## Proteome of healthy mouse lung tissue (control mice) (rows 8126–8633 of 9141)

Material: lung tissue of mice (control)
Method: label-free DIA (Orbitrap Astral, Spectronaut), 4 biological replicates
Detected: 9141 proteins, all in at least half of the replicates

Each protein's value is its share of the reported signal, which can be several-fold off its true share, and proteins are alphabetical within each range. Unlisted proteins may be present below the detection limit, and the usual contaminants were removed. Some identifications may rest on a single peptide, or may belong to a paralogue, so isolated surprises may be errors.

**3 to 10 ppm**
Aadac Arylacetamide deacetylase
Aatk Serine/threonine-protein kinase LMTK1
Abca6 ATP-binding cassette sub-family A member 6
Abcg3 ATP-binding cassette sub-family G member 3
Acer3 Alkaline ceramidase 3
Ache Acetylcholinesterase
Actr6 Actin-related protein 6
Acvr2a Activin receptor type-2A
Adck2 Uncharacterized aarF domain-containing protein kinase 2
Afg2b ATPase family gene 2 protein homolog B
Aim2 Interferon-inducible protein AIM2
Airim AFG2-interacting ribosome maturation factor
Alas1 5-aminolevulinate synthase, non-specific, mitochondrial
Alg12 Dol-P-Man:Man(7)GlcNAc(2)-PP-Dol alpha-1,6-mannosyltransferase
Alg14 UDP-N-acetylglucosamine transferase subunit ALG14
Alg6 Dolichyl pyrophosphate Man9GlcNAc2 alpha-1,3-glucosyltransferase
Alpl Alkaline phosphatase, tissue-nonspecific isozyme
Anapc10 Anaphase-promoting complex subunit 10
Anapc11 Anaphase-promoting complex subunit 11
Ankrd11 Ankyrin repeat domain-containing protein 11
Ankrd13d Ankyrin repeat domain-containing protein 13D
Ankrd52 Serine/threonine-protein phosphatase 6 regulatory ankyrin repeat subunit C
Anks3 Ankyrin repeat and SAM domain-containing protein 3
Anks6 Ankyrin repeat and SAM domain-containing protein 6
Antkmt Adenine nucleotide translocase lysine N-methyltransferase
Apba1 Amyloid-beta A4 precursor protein-binding family A member 1
Apcs Serum amyloid P-component
Arhgef10l Rho guanine nucleotide exchange factor 10-like protein
Arhgef9 Rho guanine nucleotide exchange factor 9
Arl6ip6 ADP-ribosylation factor-like protein 6-interacting protein 6
Armc5 Armadillo repeat-containing protein 5
Armc9 LisH domain-containing protein ARMC9
Arsg Arylsulfatase G
Atat1 Alpha-tubulin N-acetyltransferase 1
Atg10 Ubiquitin-like-conjugating enzyme ATG10
Atp6ap2 Renin receptor
Atr Serine/threonine-protein kinase ATR
Banp Protein BANP
Bbs1 BBSome complex member BBS1
Bbs9 Protein PTHB1
Bend7 BEN domain-containing protein 7
Bicra BRD4-interacting chromatin-remodeling complex-associated protein
Blzf1 Golgin-45
Bmpr1a Bone morphogenetic protein receptor type-1A
Brd7 Bromodomain-containing protein 7
Brf1 Transcription factor IIIB 90 kDa subunit
Btbd9 BTB/POZ domain-containing protein 9
Bud13 BUD13 homolog
C9orf72 Guanine nucleotide exchange factor C9orf72 homolog
Cacnb2 Voltage-dependent L-type calcium channel subunit beta-2
Capn15 Calpain-15
Casp2 Caspase-2
Cavin4 Caveolae-associated protein 4
Cc2d2a Coiled-coil and C2 domain-containing protein 2A
Ccdc117 Coiled-coil domain-containing protein 117
Ccdc138 Coiled-coil domain-containing protein 138
Ccdc162 Coiled-coil domain-containing protein 162
Ccdc40 Coiled-coil domain-containing protein 40
Ccdc69 Coiled-coil domain-containing protein 69
Ccdc8 Coiled-coil domain-containing protein 8 homolog
Ccnd3 G1/S-specific cyclin-D3
Ccnl2 Cyclin-L2
Cd180 CD180 antigen
Cd22 B-cell receptor CD22
Cd5 T-cell surface glycoprotein CD5
Cd99l2 CD99 antigen-like protein 2
Cdhr3 Cadherin-related family member 3
Cdk13 Cyclin-dependent kinase 13
Cdkn1c Cyclin-dependent kinase inhibitor 1C
Cenpi Centromere protein I
Cep131 Centrosomal protein of 131 kDa
Cep19 Centrosomal protein of 19 kDa
Cep57 Centrosomal protein of 57 kDa
Cep68 Centrosomal protein of 68 kDa
Cfap300 Cilia- and flagella-associated protein 300
Cfap44 Cilia- and flagella-associated protein 44
Cfap53 Cilia- and flagella-associated protein 53
Cfap91 Cilia- and flagella-associated protein 91
Cflar CASP8 and FADD-like apoptosis regulator
Chad Chondroadherin
Chd5 Chromodomain-helicase-DNA-binding protein 5
Chpf Chondroitin sulfate synthase 2
Cldn1 Claudin-1
Cmc2 COX assembly mitochondrial protein 2 homolog
Cnot6 CCR4-NOT transcription complex subunit 6
Cntrob Centrobin
Coa5 Cytochrome c oxidase assembly factor 5
Coq4 Ubiquinone biosynthesis protein COQ4 homolog, mitochondrial
Crabp1 Cellular retinoic acid-binding protein 1
Crebrf CREB3 regulatory factor
Crlf2 Cytokine receptor-like factor 2
Csf1 Macrophage colony-stimulating factor 1
Csnk1g2 Casein kinase I isoform gamma-2
Ctdsp2 Carboxy-terminal domain RNA polymerase II polypeptide A small phosphatase 2
Ctnnal1 Alpha-catulin
Cyp26b1 Cytochrome P450 26B1
Dact3 Dapper homolog 3
Dalrd3 DALR anticodon-binding domain-containing protein 3
Dazap2 DAZ-associated protein 2
Ddx10 Probable ATP-dependent RNA helicase DDX10
Ddx24 ATP-dependent RNA helicase DDX24
Desi2 Deubiquitinase DESI2
Dhps Deoxyhypusine synthase
Dhrs7c Dehydrogenase/reductase SDR family member 7C
Dhrsx Polyprenol dehydrogenase
Dhx40 Probable ATP-dependent RNA helicase DHX40
Dipk1a Divergent protein kinase domain 1A
Dkk3 Dickkopf-related protein 3
Dnaaf2 Protein kintoun
Dnajc14 DnaJ homolog subfamily C member 14
Dnajc17 DnaJ homolog subfamily C member 17
Dnajc24 DnaJ homolog subfamily C member 24
Dnajc28 DnaJ homolog subfamily C member 28
Dnajc30 DnaJ homolog subfamily C member 30, mitochondrial
Dpep2 Dipeptidase 2
Dusp19 Dual specificity protein phosphatase 19
Dvl1 Segment polarity protein dishevelled homolog DVL-1
Dzank1 Double zinc ribbon and ankyrin repeat-containing protein 1
E9QMW4 Uncharacterized protein C16orf96 homolog
Eaf1 ELL-associated factor 1
Eapp E2F-associated phosphoprotein
Ecd Protein ecdysoneless homolog
Eeig2 EEIG family member 2
Efcab14 EF-hand calcium-binding domain-containing protein 14
Efhb EF-hand domain-containing family member B
Efr3b Protein EFR3 homolog B
Eif4ebp2 Eukaryotic translation initiation factor 4E-binding protein 2
Elf2 ETS-related transcription factor Elf-2
Ell RNA polymerase II elongation factor ELL
Elof1 Transcription elongation factor 1 homolog
Emcn Endomucin
Emsy BRCA2-interacting transcriptional repressor EMSY
Erf ETS domain-containing transcription factor ERF
Eri1 3'-5' exoribonuclease 1
Esrp2 Epithelial splicing regulatory protein 2
Evc EvC complex member EVC
Exd2 Exonuclease 3'-5' domain-containing protein 2
F2r Proteinase-activated receptor 1
Faap20 Fanconi anemia core complex-associated protein 20
Fam118b Protein FAM118B
Fam234b Protein FAM234B
Fbh1 F-box DNA helicase 1
Fbp1 Fructose-1,6-bisphosphatase 1
Fbxo11 F-box only protein 11
Fcrla Fc receptor-like A
Fem1b Protein fem-1 homolog B
Fgd3 FYVE, RhoGEF and PH domain-containing protein 3
Fgfbp1 Fibroblast growth factor-binding protein 1
Flywch1 FLYWCH-type zinc finger-containing protein 1
Folr2 Folate receptor beta
Foxo1 Forkhead box protein O1
Foxred1 FAD-dependent oxidoreductase domain-containing protein 1
Fras1 Extracellular matrix organizing protein FRAS1
Furin Furin
Gadd45gip1 Large ribosomal subunit protein mL64
Gba2 Non-lysosomal glucosylceramidase
Ggt5 Glutathione hydrolase 5 proenzyme
Ghr Growth hormone receptor
Gins3 DNA replication complex GINS protein PSF3
Gins4 DNA replication complex GINS protein SLD5
Glrx2 Glutaredoxin-2, mitochondrial
Glt8d2 Glycosyltransferase 8 domain-containing protein 2
Gpc3 Glypican-3
Gpnmb Transmembrane glycoprotein NMB
Gria3 Glutamate receptor 3
Gstcd Glutathione S-transferase C-terminal domain-containing protein
Gtf3c6 General transcription factor 3C polypeptide 6
Haus1 HAUS augmin-like complex subunit 1
Haus8 HAUS augmin-like complex subunit 8
Havcr2 Hepatitis A virus cellular receptor 2 homolog
Hbegf Proheparin-binding EGF-like growth factor
Helb DNA helicase B
Helz Probable helicase with zinc finger domain
Hira Protein HIRA
Hkdc1 Hexokinase HKDC1
Hmga2 High mobility group protein HMGI-C
Hmgcr 3-hydroxy-3-methylglutaryl-coenzyme A reductase
Hps3 BLOC-2 complex member HPS3
Hsf1 Heat shock factor protein 1
Hspbap1 HSPB1-associated protein 1
Ifi205a Interferon-activable protein 205-A
Ift80 Intraflagellar transport protein 80 homolog
Il13ra1 Interleukin-13 receptor subunit alpha-1
Il2rg Cytokine receptor common subunit gamma
Il4r Interleukin-4 receptor subunit alpha
Il6ra Interleukin-6 receptor subunit alpha
Ing5 Inhibitor of growth protein 5
Inpp5e Phosphatidylinositol polyphosphate 5-phosphatase type IV
Ints12 Integrator complex subunit 12
Iqce IQ domain-containing protein E
Iqub IQ motif and ubiquitin-like domain-containing protein
Irak2 Interleukin-1 receptor-associated kinase-like 2
Irf5 Interferon regulatory factor 5
Irs1 Insulin receptor substrate 1
Irs2 Insulin receptor substrate 2
Irx1 Iroquois-class homeodomain protein IRX-1
Itgae Integrin alpha-E
Junb Transcription factor JunB
Jund Transcription factor JunD
Kansl1 KAT8 regulatory NSL complex subunit 1
Kat5 Histone acetyltransferase KAT5
Kctd7 BTB/POZ domain-containing protein KCTD7
Kdm4a Lysine-specific demethylase 4A
Kdm6a Lysine-specific demethylase 6A
Klhdc2 Kelch domain-containing protein 2
Klhdc3 Kelch domain-containing protein 3
Kmo Kynurenine 3-monooxygenase
Kri1 Protein KRI1 homolog
L3mbtl3 Lethal(3)malignant brain tumor-like protein 3
Lacc1 Purine nucleoside phosphorylase LACC1
Lats2 Serine/threonine-protein kinase LATS2
Ldb2 LIM domain-binding protein 2
Lfng Beta-1,3-N-acetylglucosaminyltransferase lunatic fringe
Lmbrd2 G-protein coupled receptor-associated protein LMBRD2
Lnx2 Ligand of Numb protein X 2
Lpcat2 Lysophosphatidylcholine acyltransferase 2
Lpcat4 Lysophospholipid acyltransferase LPCAT4
Lrrc26 Leucine-rich repeat-containing protein 26
Lrrc34 Leucine-rich repeat-containing protein 34
Lrrc8b Volume-regulated anion channel subunit LRRC8B
LRWD1 Leucine-rich repeat and WD repeat-containing protein 1
Lsamp Limbic system-associated membrane protein
Ltv1 Protein LTV1 homolog
Ly9 T-lymphocyte surface antigen Ly-9
Mak16 Protein MAK16 homolog
Map3k1 Mitogen-activated protein kinase kinase kinase 1
Map3k7 Mitogen-activated protein kinase kinase kinase 7
Map3k8 Mitogen-activated protein kinase kinase kinase 8
Mapk8 Mitogen-activated protein kinase 8
Marf1 Meiosis regulator and mRNA stability factor 1
Mast2 Microtubule-associated serine/threonine-protein kinase 2
Mbip MAP3K12-binding inhibitory protein 1
Mboat2 Membrane-bound glycerophospholipid O-acyltransferase 2
Mbtps1 Membrane-bound transcription factor site-1 protease
Mcoln1 Mucolipin-1
Med7 Mediator of RNA polymerase II transcription subunit 7
Megf9 Multiple epidermal growth factor-like domains protein 9
Mettl14 N(6)-adenosine-methyltransferase non-catalytic subunit METTL14
Mfhas1 Malignant fibrous histiocytoma-amplified sequence 1 homolog
Mgat4b Alpha-1,3-mannosyl-glycoprotein 4-beta-N-acetylglucosaminyltransferase B
Mgat5 Alpha-1,6-mannosylglycoprotein 6-beta-N-acetylglucosaminyltransferase A
Mindy4 Probable ubiquitin carboxyl-terminal hydrolase MINDY-4
Misp Mitotic interactor and substrate of PLK1
Mlph Melanophilin
Mrpl33 Large ribosomal subunit protein bL33m
Mrps10 Small ribosomal subunit protein uS10m
Mrps26 Small ribosomal subunit protein mS26
Msl3 MSL complex subunit 3
Mthfd2l Bifunctional methylenetetrahydrofolate dehydrogenase/cyclohydrolase 2, mitochondrial
Myo7a Unconventional myosin-VIIa
Nab1 NGFI-A-binding protein 1
Nab2 NGFI-A-binding protein 2
Nars2 Asparaginyl-tRNA synthetase
Nav1 Neuron navigator 1
Nckap5l Nck-associated protein 5-like
Ncoa2 Nuclear receptor coactivator 2
Nectin3 Nectin-3
Nepro Nucleolus and neural progenitor protein
Nfkbie NF-kappa-B inhibitor epsilon
Nfx1 Transcriptional repressor NF-X1
Ngrn Neugrin
Ninj1 Ninjurin-1
Nmes1 Normal mucosa of esophagus-specific gene 1 protein
Nnat Neuronatin
Nnmt Nicotinamide N-methyltransferase
Nol8 Nucleolar protein 8
Noxa1 NADPH oxidase activator 1
Nr2c1 Nuclear receptor subfamily 2 group C member 1
Nsun4 5-cytosine rRNA methyltransferase NSUN4
Nudt10 Diphosphoinositol polyphosphate phosphohydrolase 3-alpha
Nup42 Nucleoporin NUP42
Oas3 2'-5'-oligoadenylate synthase 3
Olfm4 Olfactomedin-4
Oscp1 Protein OSCP1
P01881 Ig delta chain C region secreted form
P2rx1 P2X purinoceptor 1
P4ha3 Prolyl 4-hydroxylase subunit alpha-3
Paxip1 PAX-interacting protein 1
Pbld2 Phenazine biosynthesis-like domain-containing protein 2
Pbx2 Pre-B-cell leukemia transcription factor 2
Pck1 Phosphoenolpyruvate carboxykinase, cytosolic [GTP]
Pcnx3 Pecanex-like protein 3
Pdk4 [Pyruvate dehydrogenase (acetyl-transferring)] kinase isozyme 4, mitochondrial
Pex10 Peroxisome biogenesis factor 10
Pex6 Peroxisomal ATPase PEX6
Pex7 Peroxisomal targeting signal 2 receptor
Pgap2 Acyltransferase PGAP2
Phlpp2 PH domain leucine-rich repeat-containing protein phosphatase 2
Phospho2 Pyridoxal phosphate phosphatase PHOSPHO2
Piezo2 Piezo-type mechanosensitive ion channel component 2
Pigl N-acetylglucosaminyl-phosphatidylinositol de-N-acetylase
Pigm GPI alpha-1,4-mannosyltransferase I, catalytic subunit
Pigx GPI alpha-1,4-mannosyltransferase I, stabilizing subunit
Pik3cg Phosphatidylinositol 4,5-bisphosphate 3-kinase catalytic subunit gamma isoform
Pik3r2 Phosphatidylinositol 3-kinase regulatory subunit beta
Pkn3 Serine/threonine-protein kinase N3
Pla1a Phospholipase A1 member A
Plekhf1 Pleckstrin homology domain-containing family F member 1
Plpp2 Phospholipid phosphatase 2
Pmm1 Phosphomannomutase 1
Poc1a POC1 centriolar protein homolog A
Pola2 DNA polymerase alpha subunit B
Polg DNA polymerase subunit gamma-1
Polr1b DNA-directed RNA polymerase I subunit RPA2
Polr1g DNA-directed RNA polymerase I subunit RPA34
Pomk Protein O-mannose kinase
Pop7 Ribonuclease P protein subunit p20
Popdc1 Popeye domain-containing protein 1
Ppil6 Probable inactive peptidyl-prolyl cis-trans isomerase-like 6
Ppm1d Protein phosphatase 1D
Ppm1m Protein phosphatase 1M
Ppp1r37 Protein phosphatase 1 regulatory subunit 37
Ppp4r4 Serine/threonine-protein phosphatase 4 regulatory subunit 4
Prepl Prolyl endopeptidase-like
Prkcq Protein kinase C theta type
Procr Endothelial protein C receptor
Prorp Mitochondrial ribonuclease P catalytic subunit
Prrx1 Paired mesoderm homeobox protein 1
Pstpip2 Proline-serine-threonine phosphatase-interacting protein 2
Ptcd2 Pentatricopeptide repeat-containing protein 2, mitochondrial
Ptgs2 Prostaglandin G/H synthase 2
Ptpn4 Tyrosine-protein phosphatase non-receptor type 4
Pusl1 tRNA pseudouridine synthase-like 1
Pwwp3a PWWP domain-containing DNA repair factor 3A
Q3TTL0 Uncharacterized protein C3orf38 homolog
Q8C708 Transmembrane protein C16orf54 homolog
Q8R092 Protein C1orf43 homolog
Q8VCE4 Uncharacterized protein C9orf40 homolog
Q9D9H8 Mitochondrial protein C2orf69 homolog
R3hcc1l Coiled-coil domain-containing protein R3HCC1L
Rab11fip2 Rab11 family-interacting protein 2
Rab3il1 Guanine nucleotide exchange factor for Rab-3A
Rab40c Ras-related protein Rab-40C
Rabepk Rab9 effector protein with kelch motifs
Rai1 Retinoic acid-induced protein 1
Rasal3 RAS protein activator like-3
Rasl11a Ras-like protein family member 11A
Rassf4 Ras association domain-containing protein 4
Rassf5 Ras association domain-containing protein 5
Rbm4 RNA-binding protein 4
Rbm45 RNA-binding protein 45
Rbmx2 RNA-binding motif protein, X-linked 2
Rchy1 RING finger and CHY zinc finger domain-containing protein 1
Reep1 Receptor expression-enhancing protein 1
Reg3g Regenerating islet-derived protein 3-gamma
Relb Transcription factor RelB
Rell1 RELT-like protein 1
Rflnb Refilin-B
Rfx5 DNA-binding protein Rfx5
Rfxap Regulatory factor X-associated protein
Rgs6 Regulator of G-protein signaling 6
Riok1 Serine/threonine-protein kinase RIO1
Ripor2 Rho family-interacting cell polarization regulator 2
Rnf115 E3 ubiquitin-protein ligase RNF115
Rnf135 E3 ubiquitin-protein ligase RNF135
Rnf149 E3 ubiquitin-protein ligase RNF149
Rnf220 E3 ubiquitin-protein ligase Rnf220
Rnpepl1 Aminopeptidase RNPEPL1
rp9 Retinitis pigmentosa 9 protein homolog
Rps6kc1 Ribosomal protein S6 kinase delta-1
Rpusd3 Mitochondrial mRNA pseudouridine synthase Rpusd3
Rsbn1 Lysine-specific demethylase 9
Rsrc2 Arginine/serine-rich coiled-coil protein 2
Runx2 Runt-related transcription factor 2
Rusc1 AP-4 complex accessory subunit RUSC1
Rxylt1 Ribitol-5-phosphate xylosyltransferase 1
S1pr3 Sphingosine 1-phosphate receptor 3
S1pr4 Sphingosine 1-phosphate receptor 4
Samd1 Sterile alpha motif domain-containing protein 1
Samd10 Sterile alpha motif domain-containing protein 10
Sat2 Thialysine N-epsilon-acetyltransferase
Saxo4 Stabilizer of axonemal microtubules 4
Saysd1 SAYSvFN domain-containing protein 1
Sdad1 Protein SDA1 homolog
Sell L-selectin
Selplg P-selectin glycoprotein ligand 1
Sema4d Semaphorin-4D
Senp6 Sentrin-specific protease 6
Septin3 Neuronal-specific septin-3
Serpine1 Plasminogen activator inhibitor 1
Setd1b Histone-lysine N-methyltransferase SETD1B
Sfrp1 Secreted frizzled-related protein 1
Sh2d1a SH2 domain-containing protein 1A
Sh3bp5l SH3 domain-binding protein 5-like
Sirt3 NAD-dependent protein deacetylase sirtuin-3
Ski Ski oncogene
Slamf7 SLAM family member 7
Slc15a3 Solute carrier family 15 member 3
Slc16a7 Monocarboxylate transporter 2
Slc25a26 Mitochondrial S-adenosylmethionine carrier protein
Slc25a33 Solute carrier family 25 member 33
Slc25a44 Solute carrier family 25 member 44
Slc28a2 Sodium/nucleoside cotransporter 2
Slc2a9 Solute carrier family 2, facilitated glucose transporter member 9
Slc35d1 Nucleotide sugar transporter SLC35D1
Slc38a1 Sodium-coupled neutral amino acid symporter 1
Slc4a8 Electroneutral sodium bicarbonate exchanger 1
Slc7a6 Y+L amino acid transporter 2
Slc9c1 Solute carrier family 9 member C1
Slco4c1 Solute carrier organic anion transporter family member 4C1
Smad5 Mothers against decapentaplegic homolog 5
Smc4 Structural maintenance of chromosomes protein 4
Smg7 Nonsense-mediated mRNA decay factor SMG7
Smim10l3 Small integral membrane protein 10-like protein 3
Snx20 Sorting nexin-20
Socs2 Suppressor of cytokine signaling 2
Sox18 Transcription factor SOX-18
Sp1 Transcription factor Sp1
Sp2 Transcription factor Sp2
Spag1 Sperm-associated antigen 1
Spag8 Sperm-associated antigen 8
Speg Striated muscle-specific serine/threonine-protein kinase
Spindoc Spindlin interactor and repressor of chromatin-binding protein
Spn Leukosialin
Spout1 28S rRNA (uridine-N(3))-methyltransferase
Sppl2b Signal peptide peptidase-like 2B
St7l Suppressor of tumorigenicity 7 protein-like
Stap1 Signal-transducing adaptor protein 1
Stfa2 Stefin-2
Stk16 Serine/threonine-protein kinase 16
Stk33 Serine/threonine-protein kinase 33
Supt7l STAGA complex 65 subunit gamma
Sync Syncoilin
Tada3 Transcriptional adapter 3
Tanc2 Protein TANC2
Tbc1d7 TBC1 domain family member 7
Tbc1d8 TBC1 domain family member 8
Tdg G/T mismatch-specific thymine DNA glycosylase
Tfdp1 Transcription factor Dp-1
Tgfa Protransforming growth factor alpha
Tgfbr1 TGF-beta receptor type-1
Tle5 TLE family member 5
Tlk2 Serine/threonine-protein kinase tousled-like 2
Tlnrd1 Talin rod domain-containing protein 1
Tmem120b Transmembrane protein 120B
Tmem129 E3 ubiquitin-protein ligase TM129
Tmem177 Transmembrane protein 177
Tmem237 Transmembrane protein 237
Tmem242 Transmembrane protein 242
Tmem40 Transmembrane protein 40
Tmem94 Transmembrane protein 94
Tmprss2 Transmembrane protease serine 2
Tmtc2 Protein O-mannosyl-transferase TMTC2
Tnfaip1 BTB/POZ domain-containing adapter for CUL3-mediated RhoA degradation protein 2
Tnfaip3 Tumor necrosis factor alpha-induced protein 3
Tnfaip8l3 Tumor necrosis factor alpha-induced protein 8-like protein 3
Tnk1 Non-receptor tyrosine-protein kinase TNK1
Tnrc6c Trinucleotide repeat-containing gene 6C protein
Top2a DNA topoisomerase 2-alpha
Traf3 TNF receptor-associated factor 3
Traf3ip3 TRAF3-interacting JNK-activating modulator
Tram2 Translocating chain-associated membrane protein 2
Trim13 E3 ubiquitin-protein ligase TRIM13
Trim30a Tripartite motif-containing protein 30A
Trim35 E3 ubiquitin-protein ligase TRIM35
Trpv4 Transient receptor potential cation channel subfamily V member 4
Tsen54 tRNA-splicing endonuclease subunit Sen54
Tsr3 18S rRNA aminocarboxypropyltransferase
Ttc17 Tetratricopeptide repeat protein 17
Ttc8 Tetratricopeptide repeat protein 8
Tti1 TELO2-interacting protein 1 homolog
Tut4 Terminal uridylyltransferase 4
Tyms Thymidylate synthase
Tysnd1 Peroxisomal leader peptide-processing protease
Tyw3 tRNA wybutosine-synthesizing protein 3 homolog
Ubn2 Ubinuclein-2
Ubxn11 UBX domain-containing protein 11
Ubxn8 UBX domain-containing protein 8
Ugcg Ceramide glucosyltransferase
Urb1 Nucleolar pre-ribosomal-associated protein 1
Urgcp Up-regulator of cell proliferation
Uri1 Unconventional prefoldin RPB5 interactor
Usb1 U6 snRNA phosphodiesterase 1
Usf2 Upstream stimulatory factor 2
Usp11 Ubiquitin carboxyl-terminal hydrolase 11
Usp12 Ubiquitin carboxyl-terminal hydrolase 12
Usp28 Ubiquitin carboxyl-terminal hydrolase 28
Usp30 Ubiquitin carboxyl-terminal hydrolase 30
Ust Uronyl 2-sulfotransferase
Uvssa UV-stimulated scaffold protein A
Vat1l Synaptic vesicle membrane protein VAT-1 homolog-like
Vezt Vezatin
Vps37b Vacuolar protein sorting-associated protein 37B
Wdr55 WD repeat-containing protein 55
Wdr76 WD repeat-containing protein 76
Wdr90 WD repeat-containing protein 90
Wiz Protein Wiz
Xpr1 Solute carrier family 53 member 1
Yeats2 YEATS domain-containing protein 2
Yju2 Splicing factor YJU2
Zbed6 Zinc finger BED domain-containing protein 6
Zbtb33 Transcriptional regulator Kaiso
Zc3hav1l Zinc finger CCCH-type antiviral protein 1-like
Zcchc24 Zinc finger CCHC domain-containing protein 24
Zfand6 AN1-type zinc finger protein 6
Zfp36 mRNA decay activator protein ZFP36
Zfp37 Zinc finger protein 37
Zfp57 Zinc finger protein 57
Zfp809 Zinc finger protein 809
Zmym3 Zinc finger MYM-type protein 3
Zmym4 Zinc finger MYM-type protein 4
Znf185 Zinc finger protein 185
Znf593 Zinc finger protein 593
Znf652 Zinc finger protein 652
Znf668 Zinc finger protein 668
Znf687 Zinc finger protein 687
Znrf1 E3 ubiquitin-protein ligase ZNRF1
Zrsr2 U2 small nuclear ribonucleoprotein auxiliary factor 35 kDa subunit-related protein 2